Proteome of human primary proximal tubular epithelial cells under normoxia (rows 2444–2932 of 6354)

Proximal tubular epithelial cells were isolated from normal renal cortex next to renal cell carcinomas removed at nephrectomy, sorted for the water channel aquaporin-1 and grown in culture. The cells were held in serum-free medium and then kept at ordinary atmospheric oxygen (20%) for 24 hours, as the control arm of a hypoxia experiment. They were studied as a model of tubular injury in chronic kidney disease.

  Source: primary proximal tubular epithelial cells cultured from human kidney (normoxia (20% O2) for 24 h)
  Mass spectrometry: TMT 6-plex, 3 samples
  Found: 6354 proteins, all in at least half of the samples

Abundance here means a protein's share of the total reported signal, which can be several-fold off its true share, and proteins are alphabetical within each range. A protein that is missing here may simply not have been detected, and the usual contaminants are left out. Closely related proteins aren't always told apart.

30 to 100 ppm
Gene	Description
AATF	Protein AATF
ABCD4	Lysosomal cobalamin transporter ABCD4
ABCF2	ATP-binding cassette sub-family F member 2
ABLIM3	Actin-binding LIM protein 3
ABR	Active breakpoint cluster region-related protein
ACACA	Acetyl-CoA carboxylase 1
ACSM3	Acyl-coenzyme A synthetase ACSM3, mitochondrial
ACSS3	Acyl-CoA synthetase short-chain family member 3, mitochondrial
ACTBL2	Beta-actin-like protein 2
ACVR1	Activin receptor type-1
ADD3	Gamma-adducin
ADRM1	Proteasomal ubiquitin receptor ADRM1
AGPAT1	1-acyl-sn-glycerol-3-phosphate acyltransferase alpha
AGPAT4	1-acyl-sn-glycerol-3-phosphate acyltransferase delta
AIDA	Axin interactor, dorsalization-associated protein
AKAP13	A-kinase anchor protein 13
AKAP8L	A-kinase anchor protein 8-like
ALG6	Dolichyl pyrophosphate Man9GlcNAc2 alpha-1,3-glucosyltransferase
ALG9	Alpha-1,2-mannosyltransferase ALG9
ANKFY1	Rabankyrin-5
ANKIB1	Ankyrin repeat and IBR domain-containing protein 1
ANP32B	Acidic leucine-rich nuclear phosphoprotein 32 family member B
AP3M1	AP-3 complex subunit mu-1
APOL1	Apolipoprotein L1
ARFGEF1	Brefeldin A-inhibited guanine nucleotide-exchange protein 1
ARHGEF2	Rho guanine nucleotide exchange factor 2
ARL2	ADP-ribosylation factor-like protein 2
ARL6IP4	ADP-ribosylation factor-like protein 6-interacting protein 4
ARPC1A	Actin-related protein 2/3 complex subunit 1A
ARVCF	Splicing regulator ARVCF
ASL	Argininosuccinate lyase
ASNS	Asparagine synthetase [glutamine-hydrolyzing]
ATL2	Atlastin-2
ATP5MJ	ATP synthase F(0) complex subunit j, mitochondrial
ATP6AP2	Renin receptor
ATP6V1H	V-type proton ATPase subunit H
ATP7A	Copper-transporting ATPase 1
B3GAT3	Galactosylgalactosylxylosylprotein 3-beta-glucuronosyltransferase 3
BAD	Bcl2-associated agonist of cell death
BAX	Apoptosis regulator BAX
BAZ2A	Bromodomain adjacent to zinc finger domain protein 2A
BDH2	Dehydrogenase/reductase SDR family member 6
BICD2	Protein bicaudal D homolog 2
BIN1	Myc box-dependent-interacting protein 1
BLTP1	Bridge-like lipid transfer protein family member 1
BLTP2	Bridge-like lipid transfer protein family member 2
BLVRA	Biliverdin reductase A
BMP1	Bone morphogenetic protein 1
BMPR2	Bone morphogenetic protein receptor type-2
BPNT1	3'(2'),5'-bisphosphate nucleotidase 1
BRD1	Bromodomain-containing protein 1
BRD3	Bromodomain-containing protein 3
BST1	ADP-ribosyl cyclase/cyclic ADP-ribose hydrolase 2
BTN3A1	Butyrophilin subfamily 3 member A1
C1GALT1	Glycoprotein-N-acetylgalactosamine 3-beta-galactosyltransferase 1
C8orf82	UPF0598 protein C8orf82
CADM1	Cell adhesion molecule 1
CARM1	Histone-arginine methyltransferase CARM1
CARS1	Cysteine--tRNA ligase, cytoplasmic
CBFB	Core-binding factor subunit beta
CBR4	3-oxoacyl-[acyl-carrier-protein] reductase
CC2D1A	Coiled-coil and C2 domain-containing protein 1A
CCAR2	Cell cycle and apoptosis regulator protein 2
CCDC12	Coiled-coil domain containing 12, isoform CRA_a
CCDC50	Coiled-coil domain-containing protein 50
CCPG1	Cell cycle progression protein 1
CD276	CD276 antigen
CD81	Tetraspanin
CDH13	Cadherin-13
CDK13	Cyclin-dependent kinase 13
CENPB	Major centromere autoantigen B
CHAMP1	Chromosome alignment-maintaining phosphoprotein 1
CHCHD4	Mitochondrial intermembrane space import and assembly protein 40
CHERP	Calcium homeostasis endoplasmic reticulum protein
CHMP2A	Charged multivesicular body protein 2a
CHMP6	Charged multivesicular body protein 6
CHPF2	Chondroitin sulfate glucuronyltransferase
CHST14	Carbohydrate sulfotransferase 14
CLASP1	CLIP-associating protein 1
CLSTN1	Calsyntenin-1
CLYBL	Citramalyl-CoA lyase, mitochondrial
CMPK1	UMP-CMP kinase
COA3	Cytochrome c oxidase assembly factor 3 homolog, mitochondrial
COIL	Coilin
COL12A1	Collagen alpha-1(XII) chain
COPS4	COP9 signalosome complex subunit 4
COPZ1	Coatomer subunit zeta-1
CORO1B	Coronin-1B
COX14	Cytochrome c oxidase assembly protein COX14
COX15	Heme A synthase COX15
COX7B	Cytochrome c oxidase subunit 7B, mitochondrial
COX7C	Cytochrome c oxidase subunit 7C, mitochondrial
CPA4	Carboxypeptidase A4
CPQ	Carboxypeptidase Q
CSNK1G3	Casein kinase I isoform gamma-3
CSNK2B	Casein kinase 2, beta polypeptide, isoform CRA_d
CUL4A	Cullin-4A
CYBA	Cytochrome b-245 light chain
CYP2U1	Cytochrome P450 2U1
D2HGDH	D-2-hydroxyglutarate dehydrogenase, mitochondrial
DCTN3	Dynactin subunit 3
DDAH1	N(G),N(G)-dimethylarginine dimethylaminohydrolase 1
DDR1	Epithelial discoidin domain-containing receptor 1
DDX19B	ATP-dependent RNA helicase DDX19B
DDX28	Probable ATP-dependent RNA helicase DDX28
DDX31	ATP-dependent DNA helicase DDX31
DDX47	Probable ATP-dependent RNA helicase DDX47
DDX51	ATP-dependent RNA helicase DDX51
DERL1	Derlin-1
DHRSX	Polyprenol dehydrogenase
DIAPH1	Protein diaphanous homolog 1
DIP2B	Disco-interacting protein 2 homolog B
DNAJC9	DnaJ homolog subfamily C member 9
DNMT3A	DNA (cytosine-5)-methyltransferase 3A
DST	Dystonin
DYNLL1	Dynein light chain 1, cytoplasmic
ECHDC1	Ethylmalonyl-CoA decarboxylase
ECSIT	Evolutionarily conserved signaling intermediate in Toll pathway, mitochondrial
EDC4	Enhancer of mRNA-decapping protein 4
EDEM3	ER degradation-enhancing alpha-mannosidase-like protein 3
EDF1	Endothelial differentiation-related factor 1
EEF1E1	Eukaryotic translation elongation factor 1 epsilon-1
EFHD2	EF-hand domain-containing protein D2
EHMT1	Histone-lysine N-methyltransferase EHMT1
EIF2B4	Translation initiation factor eIF2B subunit delta
EIF3D	Eukaryotic translation initiation factor 3 subunit D
EIF3F	Eukaryotic translation initiation factor 3 subunit F
EIF3G	Eukaryotic translation initiation factor 3 subunit G
EIF4A2	Eukaryotic initiation factor 4A-II
EIF5	Eukaryotic translation initiation factor 5
EIF6	Eukaryotic translation initiation factor 6
ELAC2	Zinc phosphodiesterase ELAC protein 2
ENAH	Protein enabled homolog
ENDOG	Endonuclease G, mitochondrial
EPHB4	Ephrin type-B receptor 4
EPS15L1	Epidermal growth factor receptor substrate 15-like 1
EXOC3	Exocyst complex component 3
EXOSC9	Exosome complex component RRP45
FADS2	Acyl-CoA 6-desaturase
FAH	Fumarylacetoacetase
FAM114A1	Protein NOXP20
FAM20B	Glycosaminoglycan xylosylkinase
FAR1	Fatty acyl-CoA reductase 1
FARSA	Phenylalanine--tRNA ligase alpha subunit
FAU	40S ribosomal protein S30
FDFT1	Squalene synthase
FEN1	Flap endonuclease 1
FKBP7	Peptidyl-prolyl cis-trans isomerase FKBP7
FMNL3	Formin-like protein 3
FOXK1	Forkhead box protein K1
FXYD2	Sodium/potassium-transporting ATPase subunit gamma
G3BP1	Ras GTPase-activating protein-binding protein 1
GABARAPL2	Gamma-aminobutyric acid receptor-associated protein-like 2
GAK	Cyclin-G-associated kinase
GALNS	N-acetylgalactosamine-6-sulfatase
GALNT12	Polypeptide N-acetylgalactosaminyltransferase 12
GDE1	Glycerophosphodiester phosphodiesterase 1
GEMIN5	Gem-associated protein 5
GJA9-MYCBP	Protein GJA9-MYCBP
GLCE	D-glucuronyl C5-epimerase
GLDC	Glycine dehydrogenase (decarboxylating), mitochondrial
GLOD4	Glyoxalase domain-containing protein 4
GLRX3	Glutaredoxin-3
GMPS	GMP synthase [glutamine-hydrolyzing]
GNAI1	Guanine nucleotide-binding protein G(i) subunit alpha-1
GNG5	Guanine nucleotide-binding protein G(I)/G(S)/G(O) subunit gamma-5
GOLGA1	Golgin subfamily A member 1
GOLPH3	Golgi phosphoprotein 3
GOSR2	Golgi SNAP receptor complex member 2
GPAT4	Glycerol-3-phosphate acyltransferase 4
GPC6	Glypican-6
GPNMB	Transmembrane glycoprotein NMB
GPR89B	Golgi pH regulator B
GRB2	Growth factor receptor-bound protein 2
GSTM3	Glutathione S-transferase Mu 3
GTF3C1	General transcription factor 3C polypeptide 1
GTF3C5	General transcription factor 3C polypeptide 5
GTPBP10	GTP-binding protein 10
GTPBP6	Putative GTP-binding protein 6
GUK1	Guanylate kinase
H0YC42	Tumor protein D52
H2AC21	Histone H2A type 2-B
H2AX	Histone H2AX
HDAC2	Histone deacetylase 2
HINT1	Adenosine 5'-monophosphoramidase HINT1
HLA-E	HLA class I histocompatibility antigen, alpha chain E
HNF1B	Hepatocyte nuclear factor 1-beta
HRH1	Histamine H1 receptor
HSPA12A	Heat shock 70 kDa protein 12A
HTATSF1	17S U2 SnRNP complex component HTATSF1
HTRA2	Serine protease HTRA2, mitochondrial
IDE	Insulin-degrading enzyme
IGF1R	Insulin-like growth factor 1 receptor
IMP4	U3 small nucleolar ribonucleoprotein protein IMP4
IQGAP3	Ras GTPase-activating-like protein IQGAP3
ITGA6	Integrin alpha-6
ITPRIP	Inositol 1,4,5-trisphosphate receptor-interacting protein
JADE1	Protein Jade-1
KAT7	Histone acetyltransferase KAT7
KCNMA1	Calcium-activated potassium channel subunit alpha-1
KIAA2013	Uncharacterized protein KIAA2013
KIF1C	Kinesin-like protein KIF1C
KPNA4	Importin subunit alpha-3
LAMB3	Laminin subunit beta-3
LANCL1	Glutathione S-transferase LANCL1
LARP1	La-related protein 1
LCLAT1	Lysocardiolipin acyltransferase 1
LDAF1	Lipid droplet assembly factor 1
LDLR	Low-density lipoprotein receptor
LIPA	Lysosomal acid lipase/cholesteryl ester hydrolase
LLGL1	Lethal(2) giant larvae protein homolog 1
LONP2	Lon protease homolog 2, peroxisomal
LOXL4	Lysyl oxidase homolog 4
LPCAT2	Lysophosphatidylcholine acyltransferase 2
LPCAT3	Lysophospholipid acyltransferase 5
LPCAT4	Lysophospholipid acyltransferase LPCAT4
LRBA	Lipopolysaccharide-responsive and beige-like anchor protein
LRRC1	Leucine-rich repeat-containing protein 1
LRRC47	Leucine-rich repeat-containing protein 47
LRRC57	Leucine-rich repeat-containing protein 57
LRRC8D	Volume-regulated anion channel subunit LRRC8D
LSR	Lipolysis-stimulated lipoprotein receptor
LUC7L	Putative RNA-binding protein Luc7-like 1
LYAR	Cell growth-regulating nucleolar protein
LYPLA2	Acyl-protein thioesterase 2
MAP2K1	Dual specificity mitogen-activated protein kinase kinase 1
MAT2B	Methionine adenosyltransferase 2 subunit beta
MELTF	Melanotransferrin
MEN1	Menin
MFGE8	Lactadherin
MFSD1	Lysosomal dipeptide transporter MFSD1
MGLL	Monoglyceride lipase
MGME1	Mitochondrial genome maintenance exonuclease 1
MGST1	Microsomal glutathione S-transferase 1
MICALL1	MICAL-like protein 1
MIEF1	Mitochondrial dynamics protein MID51
MKI67	Proliferation marker protein Ki-67
MME	Neprilysin
MMP7	Matrilysin
MPDZ	Multiple PDZ domain protein
MRPL14	Large ribosomal subunit protein uL14m
MRPL30	Large ribosomal subunit protein uL30m
MRPL32	Large ribosomal subunit protein bL32m
MRPL34	Ribosomal protein L34
MRPL53	Large ribosomal subunit protein mL53
MRPL55	Large ribosomal subunit protein mL55
MRPS12	Small ribosomal subunit protein uS12m
MRPS28	Small ribosomal subunit protein bS1m
MT-ATP8	ATP synthase F(0) complex subunit 8
MTAP	S-methyl-5'-thioadenosine phosphorylase
MTCL1	Microtubule cross-linking factor 1
MTERF3	Transcription termination factor 3, mitochondrial
MTG1	Mitochondrial ribosome-associated GTPase 1
MTIF3	Translation initiation factor IF-3, mitochondrial
MTNAP1	Mitochondrial nucleoid-associated protein 1
MTO1	5-taurinomethyluridine-[tRNA] synthase subunit MTO1, mitochondrial
MTOR	Serine/threonine-protein kinase mTOR
MUC1	Mucin-1
MYO5A	Unconventional myosin-Va
NAA10	N-alpha-acetyltransferase 10
NACA	Nascent polypeptide-associated complex subunit alpha, muscle-specific form
NANS	N-acetylneuraminate-9-phosphate synthase
NCAPG	Condensin complex subunit 3
NCS1	Neuronal calcium sensor 1
NDRG1	Protein NDRG1
NDUFA3	NADH dehydrogenase [ubiquinone] 1 alpha subcomplex subunit 3
NDUFAF3	NADH dehydrogenase [ubiquinone] 1 alpha subcomplex assembly factor 3
NDUFB8	NADH dehydrogenase [ubiquinone] 1 beta subcomplex subunit 8, mitochondrial
NEDD4	E3 ubiquitin-protein ligase NEDD4
NEU1	Sialidase-1
NFKB1	Nuclear factor NF-kappa-B p105 subunit
NHS	Actin remodeling regulator NHS
NIT1	Deaminated glutathione amidase
NOC4L	Nucleolar complex protein 4 homolog
NOL7	U3 small nucleolar RNA-associated protein NOL7
NOL9	Polynucleotide 5'-hydroxyl-kinase NOL9
NPR1	Atrial natriuretic peptide receptor 1
NPR2	Atrial natriuretic peptide receptor 2
NRAS	GTPase NRas
NRP2	Neuropilin-2
NUBPL	Iron-sulfur cluster transfer protein NUBPL
NUDT12	NAD-capped RNA hydrolase NUDT12
NUDT19	Acyl-coenzyme A diphosphatase NUDT19
NUDT9	ADP-ribose pyrophosphatase, mitochondrial
NUMB	Protein numb homolog
NUP58	Nucleoporin p58/p45
OCRL	Inositol polyphosphate 5-phosphatase OCRL
PAK2	Serine/threonine-protein kinase PAK 2
PALM2AKAP2	PALM2-AKAP2 fusion protein
PAPSS2	Bifunctional 3'-phosphoadenosine 5'-phosphosulfate synthase 2
PCBD1	Pterin-4-alpha-carbinolamine dehydratase
PCNA	Proliferating cell nuclear antigen
PCYOX1L	Prenylcysteine oxidase 1-like
PDAP1	28 kDa heat- and acid-stable phosphoprotein
PDCD4	Programmed cell death protein 4
PDE12	2',5'-phosphodiesterase 12
PDLIM5	PDZ and LIM domain protein 5
PEPD	Xaa-Pro dipeptidase
PEX3	Peroxisomal biogenesis factor 3
PFDN1	Prefoldin subunit 1
PFKM	ATP-dependent 6-phosphofructokinase, muscle type
PHLDB2	Pleckstrin homology-like domain family B member 2
PIGG	GPI ethanolamine phosphate transferase 2, catalytic subunit
PIP5K1A	Phosphatidylinositol 4-phosphate 5-kinase type-1 alpha
PLBD1	Phospholipase B-like 1
PNO1	RNA-binding protein PNO1
PNPLA8	Calcium-independent phospholipase A2-gamma
POFUT2	GDP-fucose protein O-fucosyltransferase 2
POGLUT1	Protein O-glucosyltransferase 1
POMT1	Protein O-mannosyl-transferase 1
PPIE	Peptidyl-prolyl cis-trans isomerase E
PPIL1	Peptidyl-prolyl cis-trans isomerase-like 1
PPM1G	Protein phosphatase 1G
PPP1R9B	Neurabin-2
PPWD1	Peptidylprolyl isomerase domain and WD repeat-containing protein 1
PREP	Prolyl endopeptidase
PRKAG1	5'-AMP-activated protein kinase subunit gamma-1
PRKAR1A	cAMP-dependent protein kinase type I-alpha regulatory subunit
PRKCQ	Protein kinase C theta type
PRKRA	Interferon-inducible double-stranded RNA-dependent protein kinase activator A
PRKRIP1	PRKR-interacting protein 1
PRMT5	Protein arginine N-methyltransferase 5
PRPF3	U4/U6 small nuclear ribonucleoprotein Prp3
PRPF38A	Pre-mRNA-splicing factor 38A
PRPF4	U4/U6 small nuclear ribonucleoprotein Prp4
PSEN1	Presenilin-1
PSMA2	Proteasome subunit alpha type-2
PSMB5	Proteasome subunit beta type-5
PSMB6	Proteasome subunit beta type-6
PSMB7	Proteasome subunit beta type-7
PSMD8	26S proteasome non-ATPase regulatory subunit 8
PSME2	Proteasome activator complex subunit 2
PTBP3	Polypyrimidine tract-binding protein 3
PTGES3	Prostaglandin E synthase 3
PTGR3	Prostaglandin reductase 3
PTPMT1	Phosphatidylglycerophosphatase and protein-tyrosine phosphatase 1
PWP1	Periodic tryptophan protein 1 homolog
QKI	KH domain-containing RNA-binding protein QKI
QPCTL	Glutaminyl-peptide cyclotransferase-like protein
RAB11FIP5	Rab11 family-interacting protein 5
RAB22A	Ras-related protein Rab-22A
RAB27A	Ras-related protein Rab-27A
RAB31	Ras-related protein Rab-31
RAB3D	Ras-related protein Rab-3D
RAP1GDS1	Rap1 GTPase-GDP dissociation stimulator 1
RBBP6	E3 ubiquitin-protein ligase RBBP6
RBM17	Splicing factor 45
RBM19	Probable RNA-binding protein 19
RBM45	RNA-binding protein 45
RBMXL1	RNA binding motif protein, X-linked-like-1
RBPMS	HCG2043421, isoform CRA_c
RFT1	Man(5)GlcNAc(2)-PP-dolichol translocation protein RFT1
RHOA	Transforming protein RhoA
RNF13	E3 ubiquitin-protein ligase RNF13
RNF167	E3 ubiquitin-protein ligase RNF167
RNMT	mRNA cap guanine-N(7) methyltransferase
ROCK1	Rho-associated protein kinase 1
ROMO1	Reactive oxygen species modulator 1
RPF1	Ribosome production factor 1
RPL27A	Large ribosomal subunit protein uL15
RPL38	Large ribosomal subunit protein eL38
RPS28	Small ribosomal subunit protein eS28
RPS4Y1	Small ribosomal subunit protein eS4, Y isoform 1
RPUSD4	Pseudouridylate synthase RPUSD4, mitochondrial
RRM1	Ribonucleoside-diphosphate reductase large subunit
RRP15	RRP15-like protein
RRP1B	Ribosomal RNA processing protein 1 homolog B
RRP7A	Ribosomal RNA-processing protein 7 homolog A
RSPRY1	RING finger and SPRY domain-containing protein 1
RUFY1	RUN and FYVE domain-containing protein 1
SCFD2	Sec1 family domain-containing protein 2
SCO2	Protein SCO2 homolog, mitochondrial
SDC2	Syndecan-2
SDF2	Stromal cell-derived factor 2
SDF2L1	Stromal cell-derived factor 2-like protein 1
SEC11C	Signal peptidase complex catalytic subunit SEC11C
SEC24B	Protein transport protein Sec24B
SELENON	Selenoprotein N
SEP15	15 kDa selenoprotein
SF3A2	Splicing factor 3A subunit 2
SH3BGRL	Adapter SH3BGRL
SH3GL1	Endophilin-A2
SIAE	Sialate O-acetylesterase
SIDT2	SID1 transmembrane family member 2
SIGMAR1	Sigma non-opioid intracellular receptor 1
SIPA1L1	Signal-induced proliferation-associated 1-like protein 1
SIRT5	NAD-dependent protein deacylase sirtuin-5, mitochondrial
SLC12A6	Solute carrier family 12 member 6
SLC25A29	Mitochondrial basic amino acids transporter
SLC27A1	Long-chain fatty acid transport protein 1
SLC29A1	Equilibrative nucleoside transporter 1
SLC30A5	Proton-coupled zinc antiporter SLC30A5
SLC35F6	Solute carrier family 35 member F6
SLC7A5	Large neutral amino acids transporter small subunit 1
SLCO4C1	Solute carrier organic anion transporter family member 4C1
SLU7	Pre-mRNA-splicing factor SLU7
SMARCD2	SWI/SNF-related matrix-associated actin-dependent regulator of chromatin subfamily D member 2
SMC4	Structural maintenance of chromosomes protein 4
SMC5	Structural maintenance of chromosomes protein 5
SMIM20	Small integral membrane protein 20
SNX1	Sorting nexin-1
SNX27	Sorting nexin-27
SPCS3	Signal peptidase complex subunit 3
SPPL2B	Signal peptide peptidase-like 2B
SPR	Sepiapterin reductase
SPTBN2	Spectrin beta chain, non-erythrocytic 2
SRFBP1	Serum response factor-binding protein 1
SRGAP2	SLIT-ROBO Rho GTPase-activating protein 2
SRI	Sorcin
SRPK1	SRSF protein kinase 1
STAG2	Cohesin subunit SA-2
STAM	Signal transducing adapter molecule 1
STAT3	Signal transducer and activator of transcription 3
STBD1	Starch-binding domain-containing protein 1
STRIP1	Striatin-interacting protein 1
STRN	Striatin
STRN3	Striatin-3
STX16	Syntaxin-16
SUGT1	Protein SGT1 homolog
SYF2	Pre-mRNA-splicing factor SYF2
TAMM41	Phosphatidate cytidylyltransferase, mitochondrial
TAOK2	Serine/threonine-protein kinase TAO2
TBC1D10B	TBC1 domain family member 10B
TBC1D9B	TBC1 domain family member 9B
TBCD	Tubulin-specific chaperone D
TCEA1	Transcription elongation factor A protein 1
TCF20	Transcription factor 20
TEFM	Transcription elongation factor, mitochondrial
TFE3	Transcription factor E3
THOC6	THO complex subunit 6
THOP1	Thimet oligopeptidase
THUMPD1	THUMP domain-containing protein 1
TIA1	Cytotoxic granule associated RNA binding protein TIA1
TK2	Thymidine kinase 2, mitochondrial
TLR3	Toll-like receptor 3
TMCO1	Calcium load-activated calcium channel
TMED1	Transmembrane emp24 domain-containing protein 1
TMEM11	Transmembrane protein 11, mitochondrial
TMEM160	Transmembrane protein 160
TMEM209	Transmembrane protein 209
TMEM63A	Mechanosensitive cation channel TMEM63A
TMEM63B	Mechanosensitive cation channel TMEM63B
TMEM65	Transmembrane protein 65
TMPPE	Transmembrane protein with metallophosphoesterase domain
TMX4	Thioredoxin-related transmembrane protein 4
TOR3A	Torsin-3A
TPST1	Protein-tyrosine sulfotransferase 1
TRAM1	Translocating chain-associated membrane protein 1
TRAPPC3	Trafficking protein particle complex subunit 3
TRIM21	E3 ubiquitin-protein ligase TRIM21
TRIM32	E3 ubiquitin-protein ligase TRIM32
TRIM38	E3 ubiquitin-protein ligase TRIM38
TRIM4	E3 ubiquitin-protein ligase TRIM4
TRIM59-IFT80	Tripartite motif-containing protein 59
TRIOBP	TRIO and F-actin-binding protein
TRIP12	E3 ubiquitin-protein ligase TRIP12
TRUB1	Pseudouridylate synthase TRUB1
TSPAN14	Tetraspanin-14
TSPAN6	Tetraspanin-6
TTC1	Tetratricopeptide repeat protein 1
TTC13	Tetratricopeptide repeat protein 13
TTC17	Tetratricopeptide repeat protein 17
TTLL12	Tubulin--tyrosine ligase-like protein 12
TUBB2A	Tubulin beta-2A chain
TWF2	Twinfilin-2
UBA2	SUMO-activating enzyme subunit 2
UBE2I	SUMO-conjugating enzyme UBC9
UHRF2	E3 ubiquitin-protein ligase UHRF2
UPF2	Regulator of nonsense transcripts 2
URB2	Unhealthy ribosome biogenesis protein 2 homolog
USP33	Ubiquitin carboxyl-terminal hydrolase 33
USP7	Ubiquitin carboxyl-terminal hydrolase 7
UTP3	Something about silencing protein 10
VAMP8	Vesicle-associated membrane protein 8
VASN	Vasorin
VEZT	Vezatin
VKORC1L1	Vitamin K epoxide reductase complex subunit 1-like protein 1
VMA12	Vacuolar ATPase assembly protein VMA12
VPS33B	Vacuolar protein sorting-associated protein 33B
VPS39	Vam6/Vps39-like protein
VPS53	Vacuolar protein sorting-associated protein 53 homolog
VRK2	Serine/threonine-protein kinase VRK2
VSNL1	Visinin-like protein 1
WASF2	Actin-binding protein WASF2
WASL	Actin nucleation-promoting factor WASL
WDR74	WD repeat-containing protein 74
XPR1	Solute carrier family 53 member 1
YBX3	Y-box-binding protein 3
ZCCHC8	Zinc finger CCHC domain-containing protein 8